# AP-1 complex subunit gamma (apg-1), Caenorhabditis elegans [Q8WQB3]

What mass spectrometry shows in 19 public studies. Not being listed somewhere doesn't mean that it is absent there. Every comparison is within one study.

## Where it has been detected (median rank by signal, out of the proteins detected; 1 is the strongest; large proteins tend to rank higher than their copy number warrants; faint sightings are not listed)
- dauer larva — #920 of 3100 (1 study)
- young adult — #1400 of 5200 (2 studies, 1100 to 1600)
- larva — #1200 of 3300 (1 study)
- whole animal — #1600 of 5000 (3 studies, 1300 to 1600)
- embryo — #1100 of 1900 (1 study)
- whole organism — #2100 of 4800 (4 studies, 1700 to 2700)
- intestine — #1400 of 2100 (1 study)
- whole body — #2200 of 5100 (4 studies, 1400 to 2800)

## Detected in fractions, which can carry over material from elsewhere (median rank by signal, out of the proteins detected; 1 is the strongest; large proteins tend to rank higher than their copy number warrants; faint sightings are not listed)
- whole animal, insoluble fraction — #680 of 3900 (1 study)

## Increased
- insoluble fraction of lysate from non-synchronized hsp-17 deletion Caenorhabditis elegans heated at 37 °C; added Sip1 vs no added chaperone: 1.6x (n=4)

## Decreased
- single whole adult Caenorhabditis elegans worms; adult day 10 vs adult day 1: 1.5x (n=10)
- soluble fraction of lysate from non-synchronized hsp-17 deletion Caenorhabditis elegans heated at 37 °C; added Sip1 vs no added chaperone: 2.7x (n=4)

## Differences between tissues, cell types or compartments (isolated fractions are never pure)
- Caenorhabditis elegans; gonad vs intestine, single-worm tissue: 7.7x lower (n=6)
- Caenorhabditis elegans; gonad vs intestine, tissue pooled from five worms: 7.1x lower (n=4)